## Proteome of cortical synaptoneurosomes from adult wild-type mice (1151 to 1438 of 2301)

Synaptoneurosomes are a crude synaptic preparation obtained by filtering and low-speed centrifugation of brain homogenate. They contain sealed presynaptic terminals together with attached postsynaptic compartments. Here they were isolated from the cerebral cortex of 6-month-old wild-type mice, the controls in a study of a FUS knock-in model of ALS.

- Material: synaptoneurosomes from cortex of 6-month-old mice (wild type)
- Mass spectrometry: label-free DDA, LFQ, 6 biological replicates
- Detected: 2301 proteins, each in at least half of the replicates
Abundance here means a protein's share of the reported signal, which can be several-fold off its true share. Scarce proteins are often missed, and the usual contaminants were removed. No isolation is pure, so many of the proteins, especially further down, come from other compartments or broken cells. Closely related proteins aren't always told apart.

gene	abundance (ppm)	annotated in
Lrpap1	67	rough endoplasmic reticulum lumen and endoplasmic reticulum
Lgalsl	67	
Rps3a	67	cytoplasm and nucleus
Kif1a	67	cytoplasm and cytoskeleton
Kcnma1	67	cell membrane
Ca4	67	cell membrane
Pld3	67	endoplasmic reticulum and lysosome
Tbc1d10b	66	cytoplasm
Ctsb	66	lysosome and melanosome
Cep170	66	cytoplasm and cytoskeleton
Kcna1	66	cell membrane and cell projection
Pacsin2	66	cytoplasm and cytoskeleton
Fam81a	66	postsynaptic density and cytoplasm
L2hgdh	65	mitochondrion
Pitpnm1	65	cytoplasm and Golgi
Vcan	65	secreted and extracellular space
Tpd52l2	65	
Cacng3	65	membrane
Ncl	65	nucleus and nucleolus
Slc30a9	65	mitochondrion and nucleus
Ppp1r7	65	nucleus
Fbxo2	64	cytoplasm and microsome membrane
Fis1	64	mitochondrion and peroxisome
Cfl2	64	nucleus and cytoplasm
Mark2	64	cell membrane and lateral cell membrane
Acat2	64	cytoplasm and cytosol
Eef1d	64	nucleus
Tjp1	64	cell membrane and cell junction
Actr1b	64	cytoplasm and cytoskeleton
Them4	63	cell membrane and cell projection
Sacm1l	63	endoplasmic reticulum and Golgi
Gldc	63	mitochondrion
Tnik	63	nucleus and cytoplasm
Eci2	63	mitochondrion and peroxisome
Rogdi	63	nucleus and presynapse
Fam171a2	63	membrane
Rpl27a	63	cytoplasm
Prkar1b	63	cell membrane
Dip2b	63	cell projection and dendrite
Mcee	63	mitochondrion
Slc7a14	62	lysosome
Igsf21	62	postsynaptic cell membrane
Fxyd6	62	cell membrane
Itgav	62	cell membrane and cell junction
Opa3	62	mitochondrion
Purb	62	nucleus
Aldh3a2	62	membrane and microsome membrane
Ube2o	62	cytoplasm and nucleus
Gripap1	62	early endosome membrane and recycling endosome membrane
Akr7a2	62	mitochondrion and Golgi
Mblac2	61	endoplasmic reticulum and cell membrane
Snx2	61	early endosome membrane and cell projection
Pip4k2c	61	endoplasmic reticulum and cytoplasm
Nbea	61	membrane and endomembrane system
Cops4	61	cytoplasm and nucleus
Mecr	60	mitochondrion
Cyp46a1	60	endoplasmic reticulum and microsome membrane
Arf5	60	Golgi and cytoplasm
Fundc2	60	mitochondrion and nucleus
Slc7a5	60	apical cell membrane and cell membrane
Eif4b	60	
Mapk10	60	cytoplasm and membrane
Cacng8	60	cell membrane and postsynaptic density membrane
Cttnbp2	60	cytoplasm and cell cortex
Pvalb	60	
Slc9a1	60	cell membrane and basolateral cell membrane
Ggt7	59	membrane
Scamp3	59	membrane
Nln	59	mitochondrion and cytoplasm
Exoc4	59	midbody and midbody ring
Acss1	59	mitochondrion
Acsf3	59	mitochondrion
Adgrl3	59	cell membrane and postsynaptic cell membrane
Thnsl1	59	
Fam136a	59	
Tecr	59	endoplasmic reticulum
Hexb	59	lysosome and cytoplasmic vesicle
Psmd2	59	
Kctd12	59	presynaptic cell membrane and postsynaptic cell membrane
Vcam1	58	cell membrane and secreted
Magi1	58	cytoplasm and cell membrane
Rgs6	58	cytoplasm and cytosol
Ndufa11	58	mitochondrion
Cd82	58	cell membrane and cytoplasmic vesicle
Slc27a4	58	endoplasmic reticulum
Cacnb3	58	cytoplasm
Pls3	58	cytoplasm
Picalm	58	cell membrane and membrane
Lin7c	58	cell membrane and basolateral cell membrane
Itm2c	57	lysosome and cell membrane
Rpl31	57	cytoplasm
Map2k4	57	cytoplasm and nucleus
Wfs1	56	endoplasmic reticulum and cytoplasmic vesicle
Mapre1	56	cytoplasm and cytoskeleton
Rpl11	56	nucleus and nucleolus
Abcb8	56	mitochondrion
Isca1	56	mitochondrion
Abhd6	56	late endosome membrane and lysosome
Syt12	56	cytoplasmic vesicle and secretory vesicle
Slc44a1	56	cell membrane and mitochondrion
Numbl	56	cytoplasm
Banf1	56	nucleus and chromosome
Vps45	56	Golgi and endosome membrane
Oxsm	56	mitochondrion
Cops2	56	cytoplasm and nucleus
Relch	56	recycling endosome and Golgi
Uggt1	56	endoplasmic reticulum
Capn2	55	cytoplasm and cell membrane
Acadsb	55	mitochondrion
Fam162a	55	mitochondrion
Tmod1	55	cytoplasm and cytoskeleton
Pdcd5	55	
Fbxo41	55	
Rap1gap	55	Golgi
Slc25a23	55	mitochondrion
Psmb4	55	cytoplasm and nucleus
Rpl15	55	cytoplasm
Mtfp1	55	mitochondrion
Me1	54	cytoplasm
Ahcyl2	54	cytoplasm and microsome
Coro1b	54	cytoplasm and cytoskeleton
Capza1	54	cytoplasm and cytoskeleton
Cyfip1	54	cytoplasm and perinuclear region
Pgp	54	
Ptgr3	54	peroxisome
Hnrnph1/Hnrnpf	54	nucleus and nucleoplasm
Dtna	54	cytoplasm and synapse
Rap1gap2	54	cytoplasm
Smap1	54	cell membrane
Fabp3	54	cytoplasm
Ddt	54	cytoplasm
Ptpa	54	cytoplasm and nucleus
Mical3	53	cytoplasm and cell cortex
Trio	53	cytoplasm and cell projection
Pgam5	53	mitochondrion
Nit2	53	cytoplasm
Gsn	53	cytoplasm and cytoskeleton
Syncrip	53	nucleus and nucleoplasm
Acot2	53	mitochondrion
Erlin2/Erlin1	52	endoplasmic reticulum
Akr1b1	52	cytoplasm
Klc2	52	cytoplasm and cytoskeleton
Ptms	52	
Epdr1	52	lysosome and secreted
Aldh1a1	52	cytoplasm and cytosol
Grb2	52	nucleus and cytoplasm
Arf6	52	cytoplasm and cytosol
Pdap1	52	
Rpl8	52	cytoplasm
Lamp2	52	lysosome and endosome membrane
Rgs20	52	membrane and nucleus
Fkbp4	52	cytoplasm and cytosol
Sh3kbp1	52	cytoplasm and cytoskeleton
Nadk2	52	mitochondrion
Hacd3	52	endoplasmic reticulum
Psma2	51	cytoplasm and nucleus
Rnh1	51	cytoplasm and nucleus
Bcs1l	51	mitochondrion
Rps20	51	cytoplasm
Adam23	51	cell membrane and secreted
Cdh10	51	cell membrane
Map6d1	51	Golgi and cytoplasm
Rtcb	51	nucleus and cytoplasm
Gpx4	51	mitochondrion and cytoplasm
Hpcal1	51	membrane
Atp6v1g1	50	apical cell membrane
Mlf2	50	cytoplasm and nucleus
Rab6b	50	Golgi and endoplasmic reticulum
Eif1/Eif1b	50	cytoplasm
Plxna1	50	cell membrane
Pafah1b2	50	cytoplasm
Mmab	50	mitochondrion
Elmo2	50	cytoplasm and cytosol
Mrps27	50	cytoplasm and mitochondrion
Micu1	50	mitochondrion
Erp29	50	endoplasmic reticulum and melanosome
Gng5	50	cell membrane
Hnrnpa2b1	50	nucleus and nucleoplasm
Magi2	50	cytoplasm and late endosome
Mtfr1l	49	mitochondrion
Psmd7	49	
Rpl18	49	cytoplasm and cytosol
Snap29	49	cytoplasm and Golgi
Sdr39u1	49	
Rpl19	49	cytoplasm
Snd1	49	cytoplasm and nucleus
Ptpn11	49	cytoplasm
Itpa	49	cytoplasm
Emc1	49	endoplasmic reticulum
Psmb6	49	cytoplasm and nucleus
Paics	49	
Psd	49	cell membrane and cell projection
Sec23a	49	cytoplasmic vesicle and copii-coated vesicle membrane
Twf1	49	cytoplasm and cytoskeleton
Hsd17b8	49	mitochondrion
Tanc2	49	cell projection and dendritic spine
Dagla	48	cell membrane and cell projection
Hdhd2	48	
Ak2	48	mitochondrion
Lyrm4	48	mitochondrion and nucleus
Appl1	48	early endosome membrane and nucleus
Bckdha	48	mitochondrion
Agfg1	48	nucleus and cytoplasmic vesicle
Capn5	48	
Rab39b	48	cell membrane and cytoplasmic vesicle membrane
Prps1/Prps2	48	
Erp44	47	endoplasmic reticulum
Vcpip1	47	nucleus and cytoplasm
Cab39	47	cytoplasm
Svip	47	membrane and smooth endoplasmic reticulum membrane
Rplp1	47	
Ak5	47	cytoplasm
Eloc	47	nucleus
Micos10	47	mitochondrion
Psmc4	47	cytoplasm and nucleus
Rap1a	47	cell membrane and cell junction
Apba1	47	cytoplasm and perinuclear region
Vcl	47	cell membrane and cell junction
Arhgap39	47	nucleus
Sh3gl1	47	cytoplasm and early endosome membrane
Ddost	46	endoplasmic reticulum
Psmc5	46	cytoplasm and nucleus
Hmgcl	46	mitochondrion and peroxisome
Coq7	46	mitochondrion
Nrgn	46	cytoplasm and synapse
Lta4h	46	cytoplasm
Esd	46	cytoplasm and cytoplasmic vesicle
Dnajb6	46	cytoplasm and perinuclear region
Cdc37	46	cytoplasm
Cdkl5	46	nucleus and cytoplasm
Ppp1cb	46	cytoplasm and nucleus
Ddb1	46	cytoplasm and nucleus
Ttyh3	46	cell membrane
Wars1	46	cytoplasm
Pak2	45	cytoplasm and nucleus
Wasf3	45	cytoplasm and cytoskeleton
Strn4	45	cytoplasm and membrane
Vti1b	45	early endosome membrane and late endosome membrane
Tspan2	45	membrane
Eif4g3	45	
Rab11fip5	45	cytoplasm and recycling endosome membrane
S100a13	45	cytoplasm and secreted
Tecpr1	45	cytoplasmic vesicle and autophagosome membrane
Wnk2	45	cytoplasm and cell membrane
Mrps34	45	mitochondrion
Aspa	45	cytoplasm and nucleus
Psma3	45	cytoplasm and nucleus
H4c1	45	nucleus and chromosome
Calb2	45	synapse and cell projection
Brsk1	44	cytoplasm and nucleus
Elob	44	nucleus
Nf1	44	nucleus and nucleolus
Pde1b	44	cytoplasm and cytosol
Acad8	44	mitochondrion
Cdc42bpb	44	cytoplasm and cell membrane
Micu3	44	mitochondrion
Rps8	44	cytoplasm and membrane
Src	44	cell membrane and mitochondrion
Ppme1	44	
Cisd2	44	endoplasmic reticulum and mitochondrion
Plxnb1	43	cell membrane
Usp9x	43	cytoplasm and cytosol
Prep	43	cytoplasm
Psmc1	43	cytoplasm and nucleus
Sh3gl3	43	cytoplasm and early endosome membrane
Rapgef2	43	cytoplasm and perinuclear region
Cd34	43	membrane
Rab23	43	cell membrane and cytoplasm
Slc2a13	43	cell membrane
Nectin1	43	cell membrane and cell junction
Cmpk2	42	mitochondrion
Mrps22	42	mitochondrion
Cyth2	42	cell membrane and cytoplasm
Sparcl1	42	secreted and extracellular space
Reep2	42	membrane
Ppp2cb	42	cytoplasm and nucleus
Mtnd5	42	mitochondrion
Hdlbp	42	cytoplasm and nucleus
Gcsh	42	mitochondrion
Srr	42	
Hars1	42	cytoplasm
Ppp2r5a	42	cytoplasm and nucleus
Wdr48	42	nucleus and cytoplasm
Pgd	42	cytoplasm
Slirp	41	mitochondrion and nucleus
Slc25a46	41	mitochondrion
Gstk1	41	mitochondrion
Sorbs1	41	cell junction and adherens junction